CEACAM1 Cell adhesion molecule CEACAM1 in Homo sapiens [P13688]

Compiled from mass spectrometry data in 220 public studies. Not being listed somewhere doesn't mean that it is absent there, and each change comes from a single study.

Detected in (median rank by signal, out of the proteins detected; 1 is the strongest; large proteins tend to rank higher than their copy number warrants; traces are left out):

3D intestinal model (Homo sapiens with Entamoeba histolytica) — #74 of 1200 (1 study)
3D intestinal model — #74 of 1100 (1 study)
blood neutrophils — #200 of 3900 (8 studies, middle half 170 to 390)
sputum — #180 of 2200 (2 studies, 74 to 290)
stool — #93 of 370 (1 study)
feces — #130 of 610 (1 study)
leukocytes — #190 of 880 (1 study)
feces (microbial community with Homo sapiens) — #160 of 500 (4 studies, 78 to 260)
neutrophils — #420 of 2900 (5 studies, 360 to 1400)
C3A cells — #520 of 3400 (1 study)
bile duct — #660 of 4600 (1 study)
municipal wastewater influent (microbial community with Homo sapiens) — #940 of 9000 (1 study)
SK-MEL-28 cells — #830 of 7000 (2 studies, 680 to 980)
low-density neutrophils — #650 of 3200 (1 study)
liver endothelial cells — #1100 of 8400 (1 study)
liver metastasis — #1100 of 7000 (1 study)
saliva — #410 of 1000 (3 studies, 140 to 470)
skin-derived mast cells — #880 of 4100 (1 study)
intestinal organoid monolayers (Homo sapiens with microbial community) — #1100 of 6300 (1 study)
intestine — #660 of 2200 (1 study)
NB4 cells — #920 of 3800 (1 study)
colon goblet cells — #1200 of 6800 (1 study)
urine — #780 of 2000 (5 studies, 460 to 1400)
vertebral bone marrow — #500 of 760 (1 study)
bronchoalveolar lavage fluid — #1000 of 3300 (2 studies, 1000 to 1100)
skin organoid epidermis — #1500 of 7100 (1 study)
tear fluid — #1100 of 3100 (3 studies, 960 to 1800)
Huh7 cells (Homo sapiens with Dengue virus) — #830 of 1800 (1 study)
VL-17A cells — #1500 of 6100 (1 study)
colorectal tumor — #1600 of 5100 (4 studies, 510 to 2200)
maternal-fetal contact region — #770 of 1200 (1 study)
esophageal epithelium — #1100 of 2500 (1 study)
hepatocyte spheroids — #1300 of 3200 (3 studies, 1200 to 1600)
bile — #1000 of 2000 (2 studies, 780 to 1300)
organotypic epidermis — #1900 of 6700 (1 study)
metastatic pancreatic ductal adenocarcinoma tumor — #2000 of 7000 (1 study)
RT-112 cells — #1300 of 2600 (1 study)
bone marrow plasma cells — #1300 of 2800 (1 study)
sperm — #1800 of 5000 (2 studies, 1500 to 2200)
HT-29 cells — #2500 of 9100 (3 studies, 1400 to 4800)
spleen — #1500 of 3200 (1 study)
intestinal epithelial cell monolayers — #2000 of 5500 (1 study)
HepAD38 cells — #1800 of 4400 (1 study)
tonsil — #2000 of 5000 (1 study)
melanoma tumor — #1500 of 2700 (1 study)
vertebra — #2200 of 5700 (1 study)
patient-derived tumoroids — #2400 of 6600 (1 study)
Caco-2 cells — #1900 of 3900 (2 studies, 1800 to 1900)
hepatocytes — #2000 of 4500 (5 studies, 1800 to 2300)
occipital artery — #1900 of 4200 (1 study)
blood — #1800 of 3400 (1 study)
LS1034 cells — #2700 of 7900 (1 study)
SK-MEL-239 cells — #2100 of 4700 (1 study)
enteroids — #2500 of 6300 (1 study)
pelvis — #2300 of 5400 (1 study)
HepG2 cells — #2600 of 6700 (17 studies, middle half 1600 to 3700)
AsPC-1 cells — #2200 of 4600 (2 studies, 1700 to 2600)
UPMM2 cells — #1700 of 3000 (1 study)
AGS cells — #2300 of 5300 (3 studies, 2200 to 5000)
liver spheroids — #2500 of 5900 (1 study)
HCCLM3 cells — #2500 of 5800 (1 study)
HPAF-II cells — #1700 of 2700 (3 studies, 1300 to 3300)
Huh7 cells (Homo sapiens with MERS coronavirus) — #2800 of 6900 (1 study)
liver sinusoidal endothelial cells — #2800 of 6800 (1 study)
colon organoids — #2500 of 5400 (2 studies, 1900 to 3200)
liver — #2400 of 4900 (13 studies, middle half 1600 to 2800)
peripheral blood AML blasts — #2600 of 5500 (1 study)
jejunal enteroids — #2900 of 6700 (1 study)
glomerulus — #1900 of 2900 (2 studies, 1300 to 2600)
jejunal mucosa — #2900 of 6400 (1 study)
SK-MEL-2 cells — #3300 of 8000 (1 study)
colon — #2500 of 4800 (3 studies, 2200 to 2500)
colon mucosa — #2200 of 3700 (4 studies, 1600 to 3000)
rectal cancer — #2300 of 4000 (1 study)
UPMD2 cells — #2100 of 3200 (1 study)
kidney — #2400 of 3900 (3 studies, 1500 to 2600)
Huh7 cells (Homo sapiens with SARS coronavirus) — #3000 of 6500 (1 study)
Calu-3 cells (Homo sapiens with Severe acute respiratory syndrome coronavirus 2) — #3300 of 7400 (3 studies, 2100 to 5000)
hepatocyte-like cells — #2200 of 3300 (1 study)
vertebra bone marrow — #2900 of 5400 (1 study)
OMM2.3 cells — #2300 of 3300 (1 study)
Caco-2 cells (Homo sapiens with Severe acute respiratory syndrome coronavirus 2) — #2800 of 4900 (1 study)
craniopharyngioma — #2900 of 5300 (1 study)
activated CD4+ T cells — #2400 of 3400 (1 study)
MDA-MB-415 cells — #2600 of 4000 (1 study)
cardiac endothelial cells — #3800 of 8400 (1 study)
jejunal enterocytes — #3300 of 6200 (1 study)
blood outgrowth endothelial cells — #3900 of 8300 (1 study)
peripheral blood leukemia cells — #3200 of 5500 (1 study)
kidney cortex — #3500 of 6200 (1 study)
Capan-2 cells — #3100 of 4900 (1 study)
TT cells — #4000 of 8100 (1 study)
kidney tubules — #3200 of 5000 (1 study)
Huh7 cells — #4100 of 7900 (6 studies, 2700 to 5000)
pelvis bone marrow — #3500 of 5500 (1 study)
skull — #3500 of 5100 (1 study)
pancreatic islets — #4100 of 6900 (1 study)
Huh7 cells (Homo sapiens with Severe acute respiratory syndrome coronavirus 2) — #4300 of 7600 (1 study)
thoracic aorta — #4100 of 6800 (1 study)
Calu-3 cells — #4300 of 7400 (2 studies, 3800 to 4900)
kidney tubulointerstitium — #4200 of 6800 (1 study)
peripheral blood mononuclear cells — #4200 of 6600 (1 study)
N/TERT-1 keratinocytes — #4300 of 6900 (1 study)
ovarian tumor — #4100 of 6400 (1 study)
GP2d cells — #4300 of 6700 (1 study)
lung endothelial cells — #4900 of 8500 (1 study)
MD55A3 cells — #4700 of 7700 (1 study)
Ewing sarcoma cells — #4600 of 7300 (1 study)
melanoma — #4600 of 7300 (1 study)
Hep3B2.1-7 cells — #4500 of 6600 (1 study)
K029A cells — #4500 of 6600 (1 study)
kidney endothelial cells — #5100 of 8500 (1 study)
urothelial cells (Homo sapiens with BK polyomavirus) — #4900 of 7500 (1 study)
HUVEC — #5200 of 8500 (1 study)
exocrine pancreas — #4700 of 6700 (1 study)
MDA-MB-468 cells — #5400 of 8800 (2 studies, 4000 to 6800)
lung — #5700 of 9800 (2 studies, 4300 to 7100)
breast — #5000 of 7300 (1 study)
gastric cancer cell lines — #5200 of 7500 (1 study)
urothelial cells — #5200 of 7500 (1 study)
RC-K8 cells — #5400 of 7800 (1 study)
brain endothelial cells — #5700 of 8500 (1 study)
head and neck squamous cell carcinoma tumor — #6200 of 9200 (1 study)
LS180 cells — #6800 of 11000 (1 study)

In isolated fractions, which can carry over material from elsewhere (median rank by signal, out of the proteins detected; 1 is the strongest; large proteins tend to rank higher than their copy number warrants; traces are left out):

MCF10A cells, extracellular vesicles — #120 of 1300 (2 studies, 92 to 150)
wastewater, soluble fraction (Homo sapiens with Sus scrofa with Gallus gallus with Bos taurus with Rattus norvegicus with Mus musculus) — #110 of 620 (1 study)
endometrial tumor, extracellular vesicles — #130 of 900 (1 study)
amniotic fluid, extracellular vesicles — #260 of 3400 (3 studies, 120 to 400)
nasal epithelial cells, mucus — #400 of 4000 (1 study)
PANC-1 cells, cell surface — #260 of 1400 (1 study)
bronchial epithelial cells, mucus — #500 of 4000 (1 study)
plasma cells, cell surface — #550 of 3500 (1 study)
glomerulus, cellular fraction — #540 of 2300 (1 study)
Caco-2 cells, membranes — #590 of 2600 (1 study)

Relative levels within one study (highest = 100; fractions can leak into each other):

pancreas cancer cell lines 100, large intestine cancer cell lines 81, skin cancer cell lines 72, biliary tract cancer cell lines 68, down to kidney cancer cell lines 11
HCC70 cells 100, HCC1937 cells 81, HCC1954 cells 78, HCC1569 cells 54, down to LCC2 cells 14
HCC1143 cells 100, HCC38 cells 24, HCC1419 cells 17, BT-20 cells 9, down to T47D cells 7
Kupffer cells 100, hepatocytes 60, liver sinusoidal endothelial cells 22
TMD5 cells 100, MN-60 cells 61, COG-LL-355h cells 51, MHH-CALL-4 cells 51, down to NALM-16 cells 5
TT cells 100, SU.86.86 cells 6
Caco-2 cells membranes 100
stromal vascular fraction 100
HepG2 cells 100, Huh7 cells 28, Hep3B cells 27, HuH-1 cells 13, down to HLF cells 1
AsPC-1 cells 100, HPAC cells 13, SW1990 cells 3
HepG2 cells 100

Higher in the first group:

actinomycin D + nutlin-3a vs untreated, in human A549 lung carcinoma cells (lysate): 90× (n=3)
bleomycin (60 ug/mL, 72 h) vs DMSO control, in human A549 lung adenocarcinoma cells: 2.8× (n=5)
influenza A virus infection (18 h) vs mock, in human A549 cells: 2.1× (n=3)
IFN-beta deltaS13 10x vs mock, in human A549 lung epithelial cells carrying an ISG15-promoter Renilla reporter (AIR cells): 21× (n=3)
nsp15 H235A EndoU mutant vs wild-type SARS-CoV-2 (48 h), in human stem cell-derived lung alveolar type II epithelial cells: 2.2× (n=3)
nsp15 H235A EndoU mutant vs wild-type SARS-CoV-2 (72 h), in human stem cell-derived lung alveolar type II epithelial cells: 2.9× (n=3)
nsp15 K290A EndoU mutant vs wild-type SARS-CoV-2 (72 h), in human stem cell-derived lung alveolar type II epithelial cells: 3.4× (n=3)
interferon gamma vs untreated, in cultured human aortic endothelial cells: 6.9× (n=2)
biliary atresia vs healthy controls, in blood plasma of infants: 4.8× (n=9)
7 days storage vs immediate processing, citrate tube, in large extracellular vesicles isolated from blood plasma of healthy adults: quantified only in Citrate 7 d (n=3)
interferon gamma vs untreated, in cultured human brain endothelial cells: 7.3× (n=3)
TNFa-mix vs untreated, in human Caco-2 cells: 3× (n=6)
ancestral SARS-CoV-2 (3 days) vs UV-inactivated ancestral virus, in human Calu-3 lung adenocarcinoma cells: 1.6× (n=3)
ancestral SARS-CoV-2 (3 days) vs not infected, in human Calu-3 lung adenocarcinoma cells: 1.6× (n=3)
alpha variant SARS-CoV-2 (3 days) vs not infected, in human Calu-3 lung adenocarcinoma cells: 1.3× (n=3)
ancestral SARS-CoV-2 (7 days) vs UV-inactivated ancestral virus, in human Calu-3 lung adenocarcinoma cells: 1.7× (n=3)
ancestral SARS-CoV-2 (7 days) vs not infected, in human Calu-3 lung adenocarcinoma cells: 1.6× (n=3)
primary colorectal cancer tumour vs normal colon tissue, in formalin-fixed paraffin-embedded tissue from colorectal cancer patients: 1.7× (n=16)
differentiated cells vs stem cells, in differentiated epithelial cells of human colon organoids grown in vitro vs stem cells of human colon organoids grown in vitro: 7.3× (n=3)
goblet cells vs stem cells, in goblet cells of human colon organoids grown in vitro vs stem cells of human colon organoids grown in vitro: 5.5× (n=3)
interferon gamma (600 ng/ml, 48 h) vs DMSO vehicle control, in colorectal cancer patient-derived organoid cells expanded in culture: 3.8× (n=3)
colorectal cancer vs adenoma, in colorectal carcinoma tissue vs colorectal adenoma tissue: 2.2× (n=30)
toxic epidermal necrolysis vs healthy skin, in pan-cytokeratin-positive keratinocytes laser-microdissected from FFPE skin biopsies of people: quantified only in TEN (n=5)
neoplastic parenchyma vs histologically healthy acinar parenchyma, in microdissected parenchymal regions of pancreas from pancreatic ductal adenocarcinoma patients: 4.7× (n=9)
serum-free substitute vs fetal bovine serum at seeding, 1 week culture, in 3D spheroids of primary human hepatocytes: 2.7× (n=4)
serum-free substitute vs fetal bovine serum at seeding, 2 weeks culture, in 3D spheroids of primary human hepatocytes: 1.8× (n=4)
serum-free substitute vs fetal bovine serum at seeding, 3 weeks culture, in 3D spheroids of primary human hepatocytes: 1.7× (n=4)
PHD2 and GSTP1 double knockout vs control, in human HT29 colorectal cancer cells: quantified only in Double KO (n=3)
50 µM mitragynine (24 h) vs DMSO vehicle, in human HT-29 colorectal adenocarcinoma cells: 1.9× (n=5)
interferon gamma vs untreated, in cultured human umbilical vein endothelial cells: 3.7× (n=3)
day 17 of differentiation vs day 0 iPSCs, in human Ff-I01 iPSCs differentiated into hepatocyte-like cells in 2D culture: 31× (n=2)
hepatocellular carcinoma tumor vs adjacent non-tumorous liver, in immune cell-depleted cell pellets (tumor, hepatocyte and stromal cells) from liver tissue of patients with hepatocellular carcinoma: 1.5× (n=29)
IFN-γ (24 h) vs no IFN-γ, both with negative control siRNA, in human NCI-H1944 lung adenocarcinoma cells: 1.6× (n=3)
IFN-γ (48 h) vs no IFN-γ, both with negative control siRNA, in human NCI-H1944 lung adenocarcinoma cells: 1.6× (n=3)
IFN-γ (24 h) vs no IFN-γ, both with PTP4A1 siRNA, in human NCI-H1944 lung adenocarcinoma cells: 1.9× (n=3)
IFN-γ (48 h) vs no IFN-γ, both with PTP4A1 siRNA, in human NCI-H1944 lung adenocarcinoma cells: 2.3× (n=3)
EZH2 inhibitor vs DMSO, in human OCI-Ly7 diffuse large B cell lymphoma cells: 1.6× (n=4)
DOT1L inhibitor vs DMSO, in human OCI-Ly8 diffuse large B cell lymphoma cells: 1.6× (n=4)
day 59 duct-like organoids vs day 13 pancreatic progenitors, in pancreatic cells differentiated in vitro from human embryonic stem cell line HUES8: 13× (n=3)
2 days after wounding vs 1 day after wounding, in full-thickness skin biopsies from leg wounds of healthy older adults: 1.6× (n=14)
CDS2 knockout vs control sgRNA, in human SK-MEL-2 melanoma cells: 1.5× (n=4)
KSR1 knockout vs parental, in human SK-MEL-239 BRAF V600E melanoma cells: 2.8× (n=3)
IFNγ priming vs no priming, both infected with EPEC-0 for 2 h, in human SNU-C5 colorectal cancer cells: 4.7× (n=2)
IFNγ priming vs no priming, both infected with EPEC-1 for 2 h, in human SNU-C5 colorectal cancer cells: 5.7× (n=2)
EZH2 inhibitor vs DMSO, in human SU-DHL-6 diffuse large B cell lymphoma cells: 2.4× (n=4)
DOT1L inhibitor plus EZH2 inhibitor vs DMSO, in human SU-DHL-6 diffuse large B cell lymphoma cells: 2.1× (n=4)
hypoxia vs normoxia, both at pH 6.4, in human SW1222 colorectal cancer cells: 2.2× (n=3)
acidic pH 6.4 vs pH 7.4, both in hypoxia, in human SW1222 colorectal cancer cells: 3.3× (n=3)
Pladienolide B (1.5 nM, 48 h) vs untreated, in human SW620 colorectal adenocarcinoma cells: 1.5× (n=3)

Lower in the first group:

term vs second trimester gestation, in extracellular vesicles isolated from human amniotic fluid: 3.9× (n=6)
colon tumour vs non-tumour mucosa, in extracellular vesicles isolated from the interstitium of human colon tissue: 2.7× (n=10)
TGFB1 (10 ng/mL, 48 h) vs untreated, in human HCCLM3 hepatocellular carcinoma cells: 1.7× (n=3)
HNF4A DNA-binding domain deletion vs wild type, at day 16, in immature hepatocytes (day 16 of differentiation) derived from human embryonic stem cells: quantified only in Day 16 WT (n=4)
chronic BRAF-inhibitor resistant vs parental, both DMSO-treated, in human K029A melanoma cells: 15× (n=3)
large cell neuroendocrine carcinoma vs adenocarcinoma, in early-stage non-small cell lung cancer tumours: 1.5× (n=10)
100 nM IMP1088 for 18 h vs DMSO, in membrane proteins enriched by Triton X-114 phase separation from human P493-6 cells: 3.2× (n=4)
primary ciliary dyskinesia vs cystic fibrosis before therapy, in sputum of adults and adolescents: 1.8× (n=29)
CKD stage 5 vs healthy controls, in urine of adult people: 4.4× (n=6)

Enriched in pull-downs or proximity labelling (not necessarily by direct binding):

TLR7 probe vs IgG control, in streptavidin pull-downs of cell-surface proximity-labelled human MEL562 melanoma cells: 83× (n=3)
basolateral biotinylated pull-down vs non-biotinylated background, in NeutrAvidin pull-downs from polarized human T84 cell monolayers on transwell inserts: 8.7× (n=4)

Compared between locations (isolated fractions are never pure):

membrane/organelle fraction vs cytosol, resting cells, in Homo sapiens CD4+ T cells: 3.5× higher (n=3)
non-vesicular fraction vs small EVs, in conditioned medium of human DiFi colorectal cancer cells grown in a 3D hollow-fiber bioreactor: 6× lower (n=4)
HepG2 cells vs PH5CH hepatocytes, in Homo sapiens: quantified only in HepG2 (n=3)
liver sinusoidal endothelial cells vs hepatocytes, in Homo sapiens: 2.7× lower (n=3)
RS4;11 B-ALL cells vs EBV B lymphoblastoid cells, in Homo sapiens cell surface: quantified only in EBV B cells (n=3)
small extracellular vesicles vs cell lysate, in human SW480 colorectal cancer cells: quantified only in SW480 sEV (n=3)
large extracellular vesicles vs cell lysate, in human SW480 colorectal cancer cells: quantified only in SW480 lEV (n=3)
small extracellular vesicles vs cell lysate, in human SW620 colorectal cancer cells: quantified only in SW620 sEV (n=3)
large extracellular vesicles vs cell lysate, in human SW620 colorectal cancer cells: quantified only in SW620 lEV (n=3)
small membrane-bound remnants vs cell lysate, in human SW620 colorectal cancer cells: quantified only in SW620 sMB-R (n=3)

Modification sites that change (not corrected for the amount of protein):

S472 phosphorylation (P13688): 10% serum (10 min) vs untreated, in human ML-1 cells: 110× higher (n=4)
S472 phosphorylation (P13688): SCF (8 min) vs untreated, in human skin-derived mast cells cultured from skin: quantified only in SCF 8 min (n=3)
S472 phosphorylation (P13688): SCF (8 min) vs untreated, in human skin-derived mast cells cultured from foreskin tissue: quantified only in SCF 8 min (n=3)